**IFT80, Intraflagellar transport protein 80 homolog in Homo sapiens [Q9P2H3]**

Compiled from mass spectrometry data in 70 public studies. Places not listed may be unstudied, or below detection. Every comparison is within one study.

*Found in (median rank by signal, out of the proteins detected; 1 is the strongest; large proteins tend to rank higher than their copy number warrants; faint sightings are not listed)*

• A549-ACE2 cells (Homo sapiens with Severe acute respiratory syndrome-related coronavirus)  rank 480 of 5700 (1 study)
• A549-ACE2 cells (Homo sapiens with Severe acute respiratory syndrome coronavirus 2)  rank 500 of 5700 (1 study)
• A549-ACE2 cells  rank 530 of 5700 (1 study)
• nasal epithelium ALI culture  rank 1200 of 4300 (1 study)
• nasal epithelium ALI culture (Homo sapiens with Severe acute respiratory syndrome coronavirus 2)  rank 1300 of 4300 (1 study)
• bronchoalveolar lavage fluid  rank 2200 of 4600 (1 study)
• sperm  rank 2300 of 5000 (4 studies, 2100 to 3500)
• pancreatic cancer cells  rank 2800 of 6300 (1 study)
• THP-1 macrophages (Homo sapiens with Vaccinia virus)  rank 3200 of 7200 (1 study)
• THP-1 macrophages  rank 3300 of 7100 (1 study)
• HFFF-TERT fibroblasts  rank 3400 of 6900 (2 studies, 3200 to 3500)
• HFFF-TERT fibroblasts (Homo sapiens with Vaccinia virus)  rank 3500 of 6900 (2 studies, 3300 to 3700)
• D283 Med cells  rank 4100 of 9600 (1 study)
• HFFF-TERT fibroblasts (Homo sapiens with human cytomegalovirus)  rank 3700 of 7300 (1 study)
• LM2 cells  rank 3700 of 7100 (1 study)
• testis  rank 3400 of 5700 (1 study)
• HaCaT cells (Homo sapiens with Human alphaherpesvirus 1)  rank 3700 of 6600 (1 study)
• cultured adipocytes  rank 3600 of 6000 (1 study)
• HFFF-TERT fibroblasts (Homo sapiens with Human betaherpesvirus 5)  rank 3700 of 6200 (1 study)
• HaCaT cells  rank 3800 of 6600 (1 study)
• Calu-3 cells (Homo sapiens with Severe acute respiratory syndrome coronavirus 2)  rank 4100 of 7400 (1 study)
• mesangial cells  rank 3900 of 6800 (1 study)
• RCC4 cells  rank 3900 of 6300 (1 study)
• dermal fibroblasts  rank 3900 of 6200 (4 studies, 1100 to 5900)
• K562 cells  rank 4400 of 7700 (2 studies, 3300 to 5600)
• HEK293T cells  rank 4600 of 8100 (3 studies, 4000 to 4800)
• NCI-H660 cells  rank 5000 of 9500 (1 study)
• articular chondrocytes  rank 4400 of 7200 (1 study)
• mesenchymal stem cells  rank 4100 of 6300 (1 study)
• PC-3 cells  rank 4900 of 9000 (1 study)
• SEM cells  rank 4700 of 8100 (1 study)
• Merkel cell carcinoma xenograft tumor (Homo sapiens with Mus musculus)  rank 5400 of 11000 (1 study)
• MCF-7 cells  rank 4400 of 7200 (2 studies, 4300 to 4600)
• LNCaP cells  rank 4900 of 8800 (1 study)
• iPSC-derived neuronal cells  rank 4600 of 7600 (1 study)
• HCT116 cells  rank 4400 of 6700 (1 study)
• IMR-90 cells  rank 4900 of 8100 (1 study)
• HFFF2 cells  rank 4500 of 6700 (1 study)
• TIG-3 cells  rank 4500 of 6700 (1 study)
• fibroblasts  rank 4700 of 7300 (1 study)
• fibroblasts (Homo sapiens with Murine respirovirus)  rank 4800 of 7300 (1 study)
• A549 cells (Homo sapiens with Simian adenovirus Y25 with Severe acute respiratory syndrome coronavirus 2)  rank 4500 of 6400 (1 study)
• iPSC-derived cardiomyocytes  rank 5900 of 11000 (1 study)
• SH-SY5Y cells  rank 5600 of 9400 (3 studies, 3900 to 5800)
• MCF7 and T47D cells  rank 5000 of 7400 (1 study)
• synovial membrane  rank 4800 of 7000 (1 study)
• lentoid bodies  rank 5400 of 8700 (1 study)
• A549 cells (Homo sapiens with Influenza A virus)  rank 5400 of 8600 (1 study)
• HT-1080 cells  rank 5600 of 8900 (1 study)
• MAST109 cells  rank 5700 of 8700 (1 study)
• KCNR cells  rank 5800 of 8700 (1 study)
• Mast97 cells  rank 5800 of 8700 (1 study)
• HEK293 cells  rank 6100 of 9200 (3 studies, 4100 to 7500)
• SK-MEL-28 cells  rank 7100 of 11000 (1 study)

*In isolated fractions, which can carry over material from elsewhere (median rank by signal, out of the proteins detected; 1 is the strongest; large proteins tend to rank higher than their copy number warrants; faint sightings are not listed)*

• ARPE-19 cells, extracellular vesicles  rank 360 of 1700 (1 study)

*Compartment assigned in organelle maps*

• cytosol  NCI-H727 cells
• ribosome and other large protein complexes  A549 cells

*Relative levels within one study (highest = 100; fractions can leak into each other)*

• thyroid cancer cells 100, kidney cancer cell lines 66, endometrium cancer cell lines 61, ovary cancer cell lines 58, down to haematopoietic and lymphoid cancer cell lines 35
• HCC38 cells 100, CAL-51 cells 85, BT-20 cells 83, T47D cells 76, down to MDA-MB-157 cells 43
• MOLT-14 cells 100, 380 cells 97, MHH-CALL-2 cells 92, MHH-CALL-4 cells 88, down to REH cells 24
• RPE1 cells 100, HCT116 cells 54, HEK293T cells 40, U2OS cells 26

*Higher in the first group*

• C6L-deleted vs wild-type vaccinia virus infection (12 h) [human HFFF-TERT fibroblasts]: 1.3-fold (n=3)
• MG132 (from 2 h after infection) vs no MG132, in vaccinia virus infection at 12 h [human HFFF-TERT fibroblasts]: 1.3-fold (n=3)
• day 1 vs day 0 of neuronal differentiation [H9 human embryonic stem cells differentiating into induced neurons by NGN2 induction]: 1.6-fold (n=2)
• day 2 vs day 0 of neuronal differentiation [H9 human embryonic stem cells differentiating into induced neurons by NGN2 induction]: 1.6-fold (n=2)
• long-term estrogen deprivation vs parental regular medium [human MCF7 breast cancer cells]: 1.7-fold (n=3)
• day 3 vs day 0 of neuronal induction, 2D culture [human ReNcell neural stem cells differentiated into neurons]: 1.7-fold (n=2)
• day 8 vs day 0 of neuronal induction, 2D culture [human ReNcell neural stem cells differentiated into neurons]: 1.9-fold (n=2)
• day 18 vs day 0 of neuronal induction, 2D culture [human ReNcell neural stem cells differentiated into neurons]: 1.7-fold (n=2)
• day 3 vs day 0 of neuronal induction, 3D culture [human ReNcell neural stem cells differentiated into neurons]: 1.6-fold (n=2); this study has 2 more such comparisons

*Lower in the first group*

• CB039 (24 h) vs DMSO [human HCT-116 colon cancer cells]: 1.9-fold (n=4)
• vaccinia virus 8 h vs 18 h mock [human HFFF-TERT fibroblasts]: 1.3-fold (n=3)
• vaccinia virus 12 h vs 18 h mock [human HFFF-TERT fibroblasts]: 1.4-fold (n=3)
• vaccinia virus 18 h vs 18 h mock [human HFFF-TERT fibroblasts]: 1.5-fold (n=3)
• 10 mM FAC with copper vs untreated [human Huh7 hepatoma cells]: 2.1-fold (n=4)
• DMAG-17 (3 days) vs untreated [proliferative early-passage human IMR90 lung fibroblasts]: 1.7-fold (n=3)
• aging vs control [human WI-38 fibroblast cells]: 2-fold

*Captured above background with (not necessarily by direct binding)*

• FLAG-TTC30A pull-down vs untagged Cas9 control pull-down [anti-FLAG pull-downs from human HEK293T cells]: 280-fold (n=6)
• FLAG-TTC30B pull-down vs untagged Cas9 control pull-down [anti-FLAG pull-downs from human HEK293T cells]: 55-fold (n=6)
• FLAG-TTC30A pull-down vs untagged control [anti-FLAG pull-downs from human HEK293T cells, serum starved for 16 h]: 690-fold (n=6)
• FLAG-TTC30B pull-down vs untagged control [anti-FLAG pull-downs from human HEK293T cells, serum starved for 16 h]: 120-fold (n=6)
• LCA5 pull-down vs RAF1 control pull-down, in TTC30A/B double knockout cells [Strep/FLAG-tag pull-downs from human HEK293T cells]: 2700-fold (n=4)
• IFT88 pull-down vs RAF1 control pull-down, in TTC30A/B double knockout cells [Strep/FLAG-tag pull-downs from human HEK293T cells]: 40-fold (n=4)
• TTC30A wild type pull-down vs control-transfected cells [Strep-Tactin pull-downs from human HEK293T cells]: quantified only in TTC30A wt (n=6)
• TTC30B wild type pull-down vs control-transfected cells [Strep-Tactin pull-downs from human HEK293T cells]: quantified only in TTC30B wt (n=6)

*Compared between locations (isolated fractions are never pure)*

• FOXJ1-positive vs FOXJ1-negative epithelium [laser-microdissected epithelial cells from human fallopian tube lesions and high-grade serous carcinoma]: 2.2-fold higher (n=25)